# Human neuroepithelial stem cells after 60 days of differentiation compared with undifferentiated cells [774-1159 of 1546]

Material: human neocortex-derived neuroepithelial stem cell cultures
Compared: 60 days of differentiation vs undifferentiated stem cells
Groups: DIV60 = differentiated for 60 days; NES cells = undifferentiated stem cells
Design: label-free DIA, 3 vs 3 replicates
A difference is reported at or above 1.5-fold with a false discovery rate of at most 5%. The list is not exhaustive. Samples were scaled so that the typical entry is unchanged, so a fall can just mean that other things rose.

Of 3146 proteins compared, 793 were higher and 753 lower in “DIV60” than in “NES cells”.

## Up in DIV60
Sepiapterin reductase (SPR): 2.7x, 3/3 agree; Dihydropyrimidinase-related protein 2 (DPYSL2): 2.7x, 3/3 agree; Sideroflexin-1 (SFXN1): 2.7x, 3/3 agree; Maleylacetoacetate isomerase (GSTZ1): 2.7x, 3/3 agree; Bifunctional coenzyme A synthase (COASY): 2.7x, 3/3 agree; Filamin-B (FLNB): 2.7x, 3/3 agree; Large ribosomal subunit protein uL29m (MRPL47): 2.7x, 3/3 agree; Voltage-dependent calcium channel subunit alpha-2/delta-1 (CACNA2D1): 2.7x, 3/3 agree; Enoyl-CoA delta isomerase 1, mitochondrial (ECI1): 2.7x, 3/3 agree.
Isoaspartyl peptidase/L-asparaginase (ASRGL1): 2.7x, 3/3 agree; Microtubule-associated protein 2 (MAP2): 2.7x, 3/3 agree; SPARC (SPARC): 2.7x, 3/3 agree; C2 domain-containing protein 5 (C2CD5): 2.7x, 3/3 agree; ATP synthase peripheral stalk subunit OSCP, mitochondrial (ATP5PO): 2.7x, 3/3 agree; 1-phosphatidylinositol 4,5-bisphosphate phosphodiesterase delta-3 (PLCD3): 2.7x, 3/3 agree; Glutathione S-transferase Mu 1 (GSTM1): 2.7x, 3/3 agree; Microtubule-associated protein 1A (MAP1A): 2.7x, 3/3 agree; WD repeat-containing protein 7 (WDR7): 2.7x, 3/3 agree.
Adenosine 5'-monophosphoramidase HINT3 (HINT3): 2.7x, 3/3 agree; L-xylulose reductase (DCXR): 2.7x, 3/3 agree; Atlastin-1 (ATL1): 2.7x, 3/3 agree; Mitochondrial adenyl nucleotide antiporter SLC25A25 (SLC25A25): 2.7x, 3/3 agree; ATP synthase F(1) complex subunit beta, mitochondrial (ATP5F1B): 2.7x, 3/3 agree; 3-ketoacyl-CoA thiolase, mitochondrial (ACAA2): 2.7x, 3/3 agree; N-acetylglucosamine-6-sulfatase (GNS): 2.7x, 3/3 agree; Aflatoxin B1 aldehyde reductase member 2 (AKR7A2): 2.7x, 3/3 agree; Core histone macro-H2A.2 (MACROH2A2): 2.7x, 3/3 agree.
Sortilin-related receptor (SORL1): 2.6x, 3/3 agree; Ras-related GTP-binding protein C (RRAGC): 2.6x, 3/3 agree; Translin-associated protein X (TSNAX): 2.6x, 3/3 agree; Peroxiredoxin-5, mitochondrial (PRDX5): 2.6x, 3/3 agree; Mitochondrial glutamate carrier 2 (SLC25A18): 2.6x, 3/3 agree; Serine dehydratase-like (SDSL): 2.6x, 3/3 agree; NBAS subunit of NRZ tethering complex (NBAS): 2.6x, 3/3 agree; Alpha-aminoadipic semialdehyde synthase, mitochondrial (AASS): 2.6x, 3/3 agree; Aldehyde dehydrogenase, mitochondrial (ALDH2): 2.6x, 3/3 agree.
DDB1- and CUL4-associated factor 8 (DCAF8): 2.6x, 3/3 agree; MICOS complex subunit MIC10 (MICOS10): 2.6x, 3/3 agree; Large ribosomal subunit protein mL46 (MRPL46): 2.6x, 3/3 agree; TBC1 domain family member 24 (TBC1D24): 2.6x, 3/3 agree; Phosphatidylinositol transfer protein alpha isoform (PITPNA): 2.6x, 3/3 agree; Growth hormone-inducible transmembrane protein (GHITM): 2.6x, 3/3 agree; Mitochondrial inner membrane protein OXA1L (OXA1L): 2.6x, 3/3 agree; 1-acyl-sn-glycerol-3-phosphate acyltransferase epsilon (AGPAT5): 2.6x, 3/3 agree; Aspartate aminotransferase, mitochondrial (GOT2): 2.6x, 3/3 agree.
Thiol S-methyltransferase TMT1A (TMT1A): 2.6x, 3/3 agree; Constitutive coactivator of PPAR-gamma-like protein 2 (FAM120C): 2.6x, 3/3 agree; Intermembrane lipid transfer protein VPS13A (VPS13A): 2.6x, 3/3 agree; Regulatory-associated protein of mTOR (RPTOR): 2.6x, 3/3 agree; Synaptic vesicle membrane protein VAT-1 homolog (VAT1): 2.6x, 3/3 agree; Transmembrane emp24 domain-containing protein 10 (TMED10): 2.6x, 3/3 agree; TP53-binding protein 1 (TP53BP1): 2.6x, 3/3 agree; Ribokinase (RBKS): 2.5x, 3/3 agree; Triokinase/FMN cyclase (TKFC): 2.5x, 3/3 agree.
Protein phosphatase 3 catalytic subunit alpha (PPP3CA): 2.5x, 3/3 agree; Acetyl-CoA acetyltransferase, mitochondrial (ACAT1): 2.5x, 3/3 agree; Tetratricopeptide repeat protein 38 (TTC38): 2.5x, 3/3 agree; Hexokinase-1 (HK1): 2.5x, 3/3 agree; Pyruvate dehydrogenase protein X component, mitochondrial (PDHX): 2.5x, 3/3 agree; DnaJ homolog subfamily B member 4 (DNAJB4): 2.5x, 3/3 agree; Rho GTPase-activating protein 12 (ARHGAP12): 2.5x, 3/3 agree; ATP synthase F(1) complex subunit gamma, mitochondrial (ATP5F1C): 2.5x, 3/3 agree; Leucine--tRNA ligase, mitochondrial (LARS2): 2.5x, 3/3 agree.
Anion exchange protein 2 (SLC4A2): 2.5x, 3/3 agree; Heterochromatin protein 1-binding protein 3 (HP1BP3): 2.5x, 3/3 agree; Persulfide dioxygenase ETHE1, mitochondrial (ETHE1): 2.5x, 3/3 agree; Succinate--CoA ligase [ADP-forming] subunit beta, mitochondrial (SUCLA2): 2.5x, 3/3 agree; Cytochrome c oxidase subunit 4 isoform 1, mitochondrial (COX4I1): 2.5x, 3/3 agree; Sideroflexin-3 (SFXN3): 2.5x, 3/3 agree; E3 ubiquitin-protein ligase RNF31 (RNF31): 2.5x, 3/3 agree; Protein PALS2 (PALS2): 2.5x, 3/3 agree; Pirin (PIR): 2.5x, 3/3 agree.
Methylcrotonoyl-CoA carboxylase beta chain, mitochondrial (MCCC2): 2.4x, 3/3 agree; Guanine nucleotide-binding protein subunit alpha-14 (GNA14): 2.4x, 3/3 agree; Neuroplastin (NPTN): 2.4x, 3/3 agree; Zinc finger protein 512 (ZNF512): 2.4x, 3/3 agree; Serine/threonine-protein kinase WNK2 (WNK2): 2.4x, 3/3 agree; Superoxide dismutase [Cu-Zn] (SOD1): 2.4x, 3/3 agree; Complex I assembly factor ACAD9, mitochondrial (ACAD9): 2.4x, 3/3 agree; 60 kDa heat shock protein, mitochondrial (HSPD1): 2.4x, 3/3 agree; Myelin expression factor 2 (MYEF2): 2.4x, 3/3 agree.
Tubulin beta-8 chain (TUBB8): 2.4x, 3/3 agree; Vitamin K-dependent gamma-carboxylase (GGCX): 2.4x, 3/3 agree; Elongation factor Tu, mitochondrial (TUFM): 2.4x, 3/3 agree; TBC1 domain family member 15 (TBC1D15): 2.4x, 3/3 agree; RNA polymerase II-associated protein 3 (RPAP3): 2.4x, 3/3 agree; Septin-10 (SEPTIN10): 2.4x, 3/3 agree; Nicastrin (NCSTN): 2.4x, 3/3 agree; Cathepsin D (CTSD): 2.4x, 3/3 agree; Non-selective voltage-gated ion channel VDAC3 (VDAC3): 2.4x, 3/3 agree.
Vacuolar protein sorting-associated protein 11 homolog (VPS11): 2.4x, 3/3 agree; Dihydrolipoyllysine-residue succinyltransferase component of 2-oxoglutarate dehydrogenase complex, mitochondrial (DLST): 2.4x, 3/3 agree; Peptidyl-prolyl cis-trans isomerase-like 1 (PPIL1): 2.4x, 3/3 agree; Pre-B-cell leukemia transcription factor-interacting protein 1 (PBXIP1): 2.4x, 3/3 agree; EKC/KEOPS complex subunit TP53RK (TP53RK): 2.4x, 3/3 agree; Transport and Golgi organization protein 1 homolog (MIA3): 2.4x, 3/3 agree; MICOS complex subunit MIC13 (MICOS13): 2.4x, 3/3 agree; 1-acyl-sn-glycerol-3-phosphate acyltransferase gamma (AGPAT3): 2.4x, 3/3 agree; Cytochrome c oxidase subunit 7A2-like, mitochondrial (COX7A2L): 2.4x, 3/3 agree.
CLIP-associating protein 2 (CLASP2): 2.4x, 3/3 agree; Aldehyde dehydrogenase 1A1 (ALDH1A1): 2.4x, 3/3 agree; 2',3'-cyclic-nucleotide 3'-phosphodiesterase (CNP): 2.3x, 3/3 agree; Ral GTPase-activating protein subunit beta (RALGAPB): 2.3x, 3/3 agree; NAD-capped RNA hydrolase NUDT12 (NUDT12): 2.3x, 3/3 agree; AP-2 complex subunit alpha-2 (AP2A2): 2.3x, 3/3 agree; H(+)/Cl(-) exchange transporter 7 (CLCN7): 2.3x, 3/3 agree; Glycosyltransferase 8 domain-containing protein 1 (GLT8D1): 2.3x, 3/3 agree; Sarcoplasmic/endoplasmic reticulum calcium ATPase 2 (ATP2A2): 2.3x, 3/3 agree.
Thymocyte nuclear protein 1 (THYN1): 2.3x, 3/3 agree; ATPase family AAA domain-containing protein 3A (ATAD3A): 2.3x, 3/3 agree; Guanine nucleotide-binding protein subunit alpha-13 (GNA13): 2.3x, 3/3 agree; Guanine nucleotide-binding protein G(i) subunit alpha-1 (GNAI1): 2.3x, 3/3 agree; RUN and FYVE domain-containing protein 1 (RUFY1): 2.3x, 3/3 agree; 2-oxoisovalerate dehydrogenase subunit beta, mitochondrial (BCKDHB): 2.3x, 3/3 agree; 1-acyl-sn-glycerol-3-phosphate acyltransferase delta (AGPAT4): 2.3x, 3/3 agree; RuvB-like 2 (RUVBL2): 2.3x, 3/3 agree; Dehydrogenase/reductase SDR family member 4 (DHRS4): 2.3x, 3/3 agree.
Plasminogen receptor (KT) (PLGRKT): 2.3x, 3/3 agree; Serine protease HTRA2, mitochondrial (HTRA2): 2.3x, 3/3 agree; Actin-binding protein WASF2 (WASF2): 2.2x, 3/3 agree; Polyribonucleotide nucleotidyltransferase 1, mitochondrial (PNPT1): 2.2x, 3/3 agree; Outer mitochondrial transmembrane helix translocase (ATAD1): 2.2x, 3/3 agree; Guanine nucleotide-binding protein subunit alpha-12 (GNA12): 2.2x, 3/3 agree; ATP synthase peripheral stalk subunit b, mitochondrial (ATP5PB): 2.2x, 3/3 agree; Dihydropyrimidinase-related protein 3 (DPYSL3): 2.2x, 3/3 agree; GATOR2 complex protein MIOS (MIOS): 2.2x, 3/3 agree.
V-type proton ATPase 116 kDa subunit a 1 (ATP6V0A1): 2.2x, 3/3 agree; Plasma membrane calcium-transporting ATPase 3 (ATP2B3): 2.2x, 3/3 agree; Alpha-tubulin N-acetyltransferase 1 (ATAT1): 2.2x, 3/3 agree; Large ribosomal subunit protein uL22m (MRPL22): 2.2x, 3/3 agree; Serum paraoxonase/arylesterase 2 (PON2): 2.2x, 3/3 agree; Protein RER1 (RER1): 2.2x, 3/3 agree; Pyruvate dehydrogenase E1 component subunit beta, mitochondrial (PDHB): 2.2x, 3/3 agree; Mitochondrial glutamate carrier 1 (SLC25A22): 2.2x, 3/3 agree; Metaxin-1 (MTX1): 2.2x, 3/3 agree.
Anthrax toxin receptor 1 (ANTXR1): 2.2x, 3/3 agree; SUN domain-containing protein 1 (SUN1): 2.2x, 3/3 agree; Acyl-coenzyme A thioesterase 1 (ACOT1): 2.2x, 3/3 agree; NAD(+) hydrolase SARM1 (SARM1): 2.2x, 3/3 agree; Epsin-2 (EPN2): 2.2x, 3/3 agree; ATP synthase F(1) complex subunit alpha, mitochondrial (ATP5F1A): 2.2x, 3/3 agree; Multiple PDZ domain protein (MPDZ): 2.2x, 3/3 agree; IQ motif and SEC7 domain-containing protein 1 (IQSEC1): 2.2x, 3/3 agree; Golgi membrane protein 1 (GOLM1): 2.2x, 3/3 agree.
DnaJ homolog subfamily C member 11 (DNAJC11): 2.2x, 3/3 agree; Deaminated glutathione amidase (NIT1): 2.2x, 3/3 agree; Guanylate kinase (GUK1): 2.2x, 3/3 agree; HCLS1-associated protein X-1 (HAX1): 2.2x, 3/3 agree; Bleomycin hydrolase (BLMH): 2.2x, 3/3 agree; Guanine nucleotide-binding protein G(i) subunit alpha-2 (GNAI2): 2.2x, 3/3 agree; Deoxyribonuclease-2-alpha (DNASE2): 2.2x, 3/3 agree; Cytoplasmic FMR1-interacting protein 2 (CYFIP2): 2.2x, 3/3 agree; Transmembrane protein 11, mitochondrial (TMEM11): 2.1x, 3/3 agree.
Protein canopy homolog 4 (CNPY4): 2.1x, 3/3 agree; THO complex subunit 2 (THOC2): 2.1x, 3/3 agree; Ragulator complex protein LAMTOR4 (LAMTOR4): 2.1x, 3/3 agree; Guanine nucleotide-binding protein G(I)/G(S)/G(T) subunit beta-1 (GNB1): 2.1x, 3/3 agree; Coiled-coil domain-containing protein 90B, mitochondrial (CCDC90B): 2.1x, 3/3 agree; Proton-coupled zinc antiporter SLC30A1 (SLC30A1): 2.1x, 3/3 agree; 3-ketoacyl-CoA thiolase, peroxisomal (ACAA1): 2.1x, 3/3 agree; Putative phospholipase B-like 2 (PLBD2): 2.1x, 3/3 agree; Guanine nucleotide-binding protein G(s) subunit alpha isoforms XLas (GNAS): 2.1x, 3/3 agree.
Plexin-B2 (PLXNB2): 2.1x, 3/3 agree; LanC-like protein 2 (LANCL2): 2.1x, 3/3 agree; GMP reductase 2 (GMPR2): 2.1x, 3/3 agree; Retinol dehydrogenase 13 (RDH13): 2.1x, 3/3 agree; ATP synthase F(1) complex subunit delta, mitochondrial (ATP5F1D): 2.1x, 3/3 agree; Endoplasmic reticulum transmembrane helix translocase (ATP13A1): 2.1x, 3/3 agree; Alpha-synuclein (SNCA): 2.1x, 3/3 agree; Serine/threonine-protein kinase mTOR (MTOR): 2.1x, 3/3 agree; Glutathione S-transferase Mu 2 (GSTM2): 2.1x, 3/3 agree.
Glutathione S-transferase theta-1 (GSTT1): 2.1x, 3/3 agree; Myogenesis-regulating glycosidase (MYORG): 2.1x, 3/3 agree; Small ribosomal subunit protein mS35 (MRPS35): 2.1x, 3/3 agree; Cullin-5 (CUL5): 2.1x, 3/3 agree; Gelsolin (GSN): 2.1x, 3/3 agree; Transcriptional regulator protein Pur-beta (PURB): 2.1x, 3/3 agree; Acyl-coenzyme A thioesterase 6 (ACOT6): 2.1x, 3/3 agree; N(G),N(G)-dimethylarginine dimethylaminohydrolase 1 (DDAH1): 2.1x, 3/3 agree; Enoyl-CoA delta isomerase 2 (ECI2): 2.1x, 3/3 agree.
Pyruvate dehydrogenase E1 component subunit alpha, somatic form, mitochondrial (PDHA1): 2.1x, 3/3 agree; Surfeit locus protein 4 (SURF4): 2x, 3/3 agree; Dehydrogenase/reductase SDR family member 4-like 2 (DHRS4L2): 2x, 3/3 agree; Ras-related protein Rab-9A (RAB9A): 2x, 3/3 agree; Heat shock 70 kDa protein 4L (HSPA4L): 2x, 3/3 agree; Guanine nucleotide-binding protein G(I)/G(S)/G(T) subunit beta-2 (GNB2): 2x, 3/3 agree; Medium-chain specific acyl-CoA dehydrogenase, mitochondrial (ACADM): 2x, 3/3 agree; Malate dehydrogenase, mitochondrial (MDH2): 2x, 3/3 agree; CDK5 regulatory subunit-associated protein 3 (CDK5RAP3): 2x, 3/3 agree.
Transmembrane emp24 domain-containing protein 7 (TMED7): 2x, 3/3 agree; Attractin (ATRN): 2x, 3/3 agree; Vacuolar protein sorting-associated protein VTA1 homolog (VTA1): 2x, 3/3 agree; Deoxynucleoside triphosphate triphosphohydrolase SAMHD1 (SAMHD1): 2x, 3/3 agree.

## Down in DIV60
Pleckstrin homology-like domain family B member 1 (PHLDB1): 2.4x, 3/3 agree; Neurofilament medium polypeptide (NEFM): 2.4x, 3/3 agree; Glutamine--fructose-6-phosphate aminotransferase [isomerizing] 1 (GFPT1): 2.4x, 3/3 agree; Neutral cholesterol ester hydrolase 1 (NCEH1): 2.3x, 3/3 agree; Nestin (NES): 2.3x, 3/3 agree; Very long chain fatty acid elongase 1 (ELOVL1): 2.3x, 3/3 agree; Procollagen galactosyltransferase 1 (COLGALT1): 2.3x, 3/3 agree; Biliverdin reductase A (BLVRA): 2.3x, 3/3 agree; Kinesin-like protein KIF1A (KIF1A): 2.3x, 3/3 agree.
C-1-tetrahydrofolate synthase, cytoplasmic (MTHFD1): 2.3x, 3/3 agree; Sequestosome-1 (SQSTM1): 2.3x, 3/3 agree; Beta-2-syntrophin (SNTB2): 2.3x, 3/3 agree; Inhibitor of nuclear factor kappa-B kinase-interacting protein (IKBIP): 2.3x, 3/3 agree; Cation-independent mannose-6-phosphate receptor (IGF2R): 2.3x, 3/3 agree; SUMO-conjugating enzyme UBC9 (UBE2I): 2.3x, 3/3 agree; Intracellular hyaluronan-binding protein 4 (HABP4): 2.3x, 3/3 agree; LIM and calponin homology domains-containing protein 1 (LIMCH1): 2.3x, 3/3 agree; ADP-ribosylation factor-like protein 2-binding protein (ARL2BP): 2.3x, 3/3 agree.
Protein mono-ADP-ribosyltransferase PARP4 (PARP4): 2.3x, 3/3 agree; Large neutral amino acids transporter small subunit 1 (SLC7A5): 2.3x, 3/3 agree; N-alpha-acetyltransferase 15, NatA auxiliary subunit (NAA15): 2.3x, 3/3 agree; SPATS2-like protein (SPATS2L): 2.3x, 3/3 agree; Zinc finger CCCH-type antiviral protein 1 (ZC3HAV1): 2.3x, 3/3 agree; Flotillin-2 (FLOT2): 2.3x, 3/3 agree; Oxysterol-binding protein-related protein 8 (OSBPL8): 2.3x, 3/3 agree; Inverted formin-2 (INF2): 2.3x, 3/3 agree; Proteasome activator complex subunit 2 (PSME2): 2.3x, 3/3 agree.
Laminin subunit gamma-1 (LAMC1): 2.3x, 3/3 agree; Phosphoglycerate mutase 1 (PGAM1): 2.2x, 3/3 agree; Zinc finger MYM-type protein 4 (ZMYM4): 2.2x, 2/2 agree; Serine/threonine-protein kinase VRK1 (VRK1): 2.2x, 3/3 agree; 3-mercaptopyruvate sulfurtransferase (MPST): 2.2x, 3/3 agree; Protein phosphatase 1 regulatory subunit 7 (PPP1R7): 2.2x, 3/3 agree; Histone chaperone ASF1A (ASF1A): 2.2x, 3/3 agree; PDZ and LIM domain protein 1 (PDLIM1): 2.2x, 3/3 agree; Lanosterol 14-alpha demethylase (CYP51A1): 2.2x, 3/3 agree.
Protein RRP5 homolog (PDCD11): 2.2x, 3/3 agree; Coatomer subunit epsilon (COPE): 2.2x, 3/3 agree; Eukaryotic translation elongation factor 1 epsilon-1 (EEF1E1): 2.2x, 3/3 agree; Src substrate cortactin (CTTN): 2.2x, 3/3 agree; Cullin-1 (CUL1): 2.2x, 3/3 agree; Eukaryotic translation initiation factor 3 subunit G (EIF3G): 2.2x, 3/3 agree; Ran-binding protein 6 (RANBP6): 2.2x, 3/3 agree; Disintegrin and metalloproteinase domain-containing protein 9 (ADAM9): 2.2x, 3/3 agree; KN motif and ankyrin repeat domain-containing protein 2 (KANK2): 2.2x, 3/3 agree.
Threonine--tRNA ligase 1, cytoplasmic (TARS1): 2.2x, 3/3 agree; Melanoma-associated antigen D1 (MAGED1): 2.2x, 3/3 agree; Echinoderm microtubule-associated protein-like 4 (EML4): 2.2x, 3/3 agree; Adapter molecule crk (CRK): 2.2x, 3/3 agree; Multifunctional methyltransferase subunit TRM112-like protein (TRMT112): 2.1x, 3/3 agree; CD151 antigen (CD151): 2.1x, 3/3 agree; Ubiquitin carboxyl-terminal hydrolase isozyme L3 (UCHL3): 2.1x, 3/3 agree; Large ribosomal subunit protein eL15 (RPL15): 2.1x, 3/3 agree; RNA-binding protein Raly (RALY): 2.1x, 3/3 agree.
COP9 signalosome complex subunit 4 (COPS4): 2.1x, 3/3 agree; Casein kinase I isoform alpha (CSNK1A1): 2.1x, 3/3 agree; Signal recognition particle 14 kDa protein (SRP14): 2.1x, 3/3 agree; Serine-threonine kinase receptor-associated protein (STRAP): 2.1x, 3/3 agree; Glycine--tRNA ligase (GARS1): 2.1x, 3/3 agree; Ubiquitin-associated protein 2-like (UBAP2L): 2.1x, 3/3 agree; UMP-CMP kinase (CMPK1): 2.1x, 3/3 agree; Inosine triphosphate pyrophosphatase (ITPA): 2.1x, 3/3 agree; U2 small nuclear ribonucleoprotein B'' (SNRPB2): 2.1x, 3/3 agree.
Twinfilin-2 (TWF2): 2.1x, 3/3 agree; 28S rRNA (cytosine(4447)-C(5))-methyltransferase (NOP2): 2.1x, 3/3 agree; Small ribosomal subunit protein uS7 (RPS5): 2.1x, 3/3 agree; Tubulin-specific chaperone E (TBCE): 2.1x, 3/3 agree; Rab GTPase-activating protein 1 (RABGAP1): 2.1x, 3/3 agree; Monofunctional C1-tetrahydrofolate synthase, mitochondrial (MTHFD1L): 2.1x, 3/3 agree; Sterol-4-alpha-carboxylate 3-dehydrogenase, decarboxylating (NSDHL): 2.1x, 3/3 agree; Beta-actin-like protein 2 (ACTBL2): 2.1x, 3/3 agree; Rab GDP dissociation inhibitor beta (GDI2): 2.1x, 3/3 agree.
Thioredoxin domain-containing protein 5 (TXNDC5): 2.1x, 3/3 agree; Programmed cell death protein 10 (PDCD10): 2.1x, 3/3 agree; Peptidyl-prolyl cis-trans isomerase FKBP10 (FKBP10): 2.1x, 3/3 agree; Large ribosomal subunit protein eL34 (RPL34): 2.1x, 3/3 agree; Alanyl-tRNA editing protein Aarsd1 (AARSD1): 2.1x, 3/3 agree; Ras GTPase-activating protein-binding protein 2 (G3BP2): 2.1x, 3/3 agree; DnaJ homolog subfamily B member 1 (DNAJB1): 2.1x, 3/3 agree; Ubiquitin-conjugating enzyme E2 L3 (UBE2L3): 2x, 3/3 agree; U4/U6.U5 tri-snRNP-associated protein 1 (SART1): 2x, 3/3 agree.
Rab3 GTPase-activating protein catalytic subunit (RAB3GAP1): 2x, 3/3 agree; Eukaryotic translation initiation factor 3 subunit L (EIF3L): 2x, 3/3 agree; Membrane-associated progesterone receptor component 1 (PGRMC1): 2x, 3/3 agree; Centromere/kinetochore protein zw10 homolog (ZW10): 2x, 3/3 agree; Actin-related protein 2/3 complex subunit 3 (ARPC3): 2x, 3/3 agree; Centrosomal protein of 170 kDa (CEP170): 2x, 3/3 agree; Coatomer subunit zeta-1 (COPZ1): 2x, 3/3 agree; Rho-associated protein kinase 1 (ROCK1): 2x, 3/3 agree; Y-box-binding protein 3 (YBX3): 2x, 3/3 agree.
NudC domain-containing protein 2 (NUDCD2): 2x, 3/3 agree; Protein arginine N-methyltransferase 1 (PRMT1): 2x, 3/3 agree; Ubiquilin-1 (UBQLN1): 2x, 3/3 agree; Ubiquilin-2 (UBQLN2): 2x, 3/3 agree; T-complex protein 1 subunit gamma (CCT3): 2x, 3/3 agree; Eukaryotic translation initiation factor 3 subunit E (EIF3E): 2x, 3/3 agree; Large ribosomal subunit protein uL4 (RPL4): 2x, 3/3 agree; Small ribosomal subunit protein uS17 (RPS11): 2x, 3/3 agree; Quinone oxidoreductase PIG3 (TP53I3): 2x, 3/3 agree.
Coronin-1C (CORO1C): 2x, 3/3 agree; Nesprin-2 (SYNE2): 2x, 3/3 agree; ATP-binding cassette sub-family F member 2 (ABCF2): 2x, 3/3 agree; Serine/threonine-protein phosphatase PP1-alpha catalytic subunit (PPP1CA): 2x, 3/3 agree; Glutathione S-transferase omega-1 (GSTO1): 2x, 3/3 agree; Active breakpoint cluster region-related protein (ABR): 2x, 3/3 agree; Ubiquitin-protein ligase E3A (UBE3A): 2x, 3/3 agree; Cytochrome c (CYCS): 2x, 3/3 agree; Alpha-taxilin (TXLNA): 2x, 3/3 agree.
Ubiquitin-protein ligase E3C (UBE3C): 2x, 3/3 agree; RNA-binding protein FUS (FUS): 2x, 3/3 agree; Ubiquitin-like-conjugating enzyme ATG3 (ATG3): 2x, 3/3 agree; Polyadenylate-binding protein 1-like (PABPC1L): 1.9x, 3/3 agree; Eukaryotic translation initiation factor 4B (EIF4B): 1.9x, 3/3 agree; Reticulocalbin-1 (RCN1): 1.9x, 3/3 agree; Valine--tRNA ligase (VARS1): 1.9x, 3/3 agree; Emerin (EMD): 1.9x, 3/3 agree; Polymerase delta-interacting protein 3 (POLDIP3): 1.9x, 3/3 agree.
Small ribosomal subunit protein uS2 (RPSA): 1.9x, 3/3 agree; Bifunctional purine biosynthesis protein ATIC (ATIC): 1.9x, 3/3 agree; Grancalcin (GCA): 1.9x, 3/3 agree; Myoferlin (MYOF): 1.9x, 3/3 agree; Geranylgeranyl transferase type-2 subunit beta (RABGGTB): 1.9x, 3/3 agree; Alkyldihydroxyacetonephosphate synthase, peroxisomal (AGPS): 1.9x, 3/3 agree; Remodeling and spacing factor 1 (RSF1): 1.9x, 3/3 agree; Proteasome adapter and scaffold protein ECM29 (ECPAS): 1.9x, 3/3 agree; Eukaryotic translation initiation factor 3 subunit C (EIF3C): 1.9x, 3/3 agree.
Chaperone Ric-8A (RIC8A): 1.9x, 3/3 agree; Small ribosomal subunit protein eS8 (RPS8): 1.9x, 3/3 agree; Transformer-2 protein homolog beta (TRA2B): 1.9x, 3/3 agree; Tropomyosin alpha-3 chain (TPM3): 1.9x, 3/3 agree; Small COPII coat GTPase SAR1A (SAR1A): 1.9x, 3/3 agree; Inorganic pyrophosphatase (PPA1): 1.9x, 3/3 agree; Translation initiation factor eIF2B subunit gamma (EIF2B3): 1.9x, 3/3 agree; T-complex protein 1 subunit zeta (CCT6A): 1.9x, 3/3 agree; Ubiquitin carboxyl-terminal hydrolase isozyme L5 (UCHL5): 1.9x, 3/3 agree.
Actin-related protein 2 (ACTR2): 1.9x, 3/3 agree; Transportin-3 (TNPO3): 1.9x, 3/3 agree; Tyrosine--tRNA ligase, cytoplasmic (YARS1): 1.9x, 3/3 agree; Exosome complex exonuclease RRP44 (DIS3): 1.9x, 3/3 agree; U1 small nuclear ribonucleoprotein A (SNRPA): 1.9x, 3/3 agree; Insulin-degrading enzyme (IDE): 1.9x, 3/3 agree; Ribosomal protein S6 kinase alpha-3 (RPS6KA3): 1.9x, 3/3 agree; Tubulin-specific chaperone C (TBCC): 1.9x, 3/3 agree; Glycylpeptide N-tetradecanoyltransferase 1 (NMT1): 1.9x, 3/3 agree.
Protein transport protein Sec16A (SEC16A): 1.9x, 3/3 agree; Isocitrate dehydrogenase [NADP] cytoplasmic (IDH1): 1.9x, 3/3 agree; Importin-7 (IPO7): 1.9x, 3/3 agree; Raftlin (RFTN1): 1.9x, 3/3 agree; F-actin-capping protein subunit alpha-1 (CAPZA1): 1.9x, 3/3 agree; Zinc finger CCCH domain-containing protein 7B (ZC3H7B): 1.9x, 3/3 agree; Proteasome activator complex subunit 1 (PSME1): 1.9x, 3/3 agree; Protein enabled homolog (ENAH): 1.8x, 3/3 agree; Small ribosomal subunit protein uS11 (RPS14): 1.8x, 3/3 agree.
ATP-dependent DNA helicase Q1 (RECQL): 1.8x, 3/3 agree; Fumarylacetoacetase (FAH): 1.8x, 3/3 agree; Alpha-actinin-4 (ACTN4): 1.8x, 3/3 agree; CD44 antigen (CD44): 1.8x, 3/3 agree; Peptidyl-prolyl cis-trans isomerase FKBP3 (FKBP3): 1.8x, 3/3 agree; Protein SGT1 homolog (SUGT1): 1.8x, 3/3 agree; Lysocardiolipin acyltransferase 1 (LCLAT1): 1.8x, 3/3 agree; BRISC complex subunit Abraxas 2 (ABRAXAS2): 1.8x, 3/3 agree; Small ribosomal subunit protein eS21 (RPS21): 1.8x, 3/3 agree.
Eukaryotic translation initiation factor 4 gamma 2 (EIF4G2): 1.8x, 3/3 agree; ATP-binding cassette sub-family E member 1 (ABCE1): 1.8x, 3/3 agree; Nardilysin (NRDC): 1.8x, 3/3 agree; Synaptogyrin-2 (SYNGR2): 1.8x, 3/3 agree; Putative heat shock protein HSP 90-beta-3 (HSP90AB3P): 1.8x, 3/3 agree; Dolichyl-diphosphooligosaccharide--protein glycosyltransferase subunit TUSC3 (TUSC3): 1.8x, 3/3 agree; Nucleoporin p58/p45 (NUP58): 1.8x, 3/3 agree; Multifunctional protein CAD (CAD): 1.8x, 3/3 agree; 3-keto-steroid reductase/17-beta-hydroxysteroid dehydrogenase 7 (HSD17B7): 1.8x, 3/3 agree.
Plastin-3 (PLS3): 1.8x, 3/3 agree; Moesin (MSN): 1.8x, 3/3 agree; Caprin-1 (CAPRIN1): 1.8x, 3/3 agree; PDZ and LIM domain protein 5 (PDLIM5): 1.8x, 3/3 agree; Calumenin (CALU): 1.8x, 3/3 agree; Heat shock protein HSP 90-beta (HSP90AB1): 1.8x, 3/3 agree; Leucine-rich repeat-containing protein 59 (LRRC59): 1.8x, 3/3 agree; GTP-binding protein 4 (GTPBP4): 1.8x, 3/3 agree; Mesencephalic astrocyte-derived neurotrophic factor (MANF): 1.8x, 3/3 agree.
Myotrophin (MTPN): 1.8x, 3/3 agree; Peptidyl-prolyl cis-trans isomerase A (PPIA): 1.8x, 3/3 agree; Serine palmitoyltransferase 2 (SPTLC2): 1.8x, 3/3 agree; Eukaryotic translation initiation factor 3 subunit I (EIF3I): 1.8x, 3/3 agree; MMS19 nucleotide excision repair protein homolog (MMS19): 1.8x, 3/3 agree; Dual specificity mitogen-activated protein kinase kinase 2 (MAP2K2): 1.8x, 3/3 agree; Large ribosomal subunit protein uL11 (RPL12): 1.8x, 3/3 agree; Collagen alpha-1(VI) chain (COL6A1): 1.8x, 3/3 agree; T-complex protein 1 subunit zeta-2 (CCT6B): 1.8x, 3/3 agree.
Eukaryotic translation initiation factor 3 subunit A (EIF3A): 1.8x, 3/3 agree; FACT complex subunit SPT16 (SUPT16H): 1.8x, 3/3 agree; RNA-binding protein 4 (RBM4): 1.8x, 3/3 agree; Splicing factor 3B subunit 2 (SF3B2): 1.8x, 3/3 agree.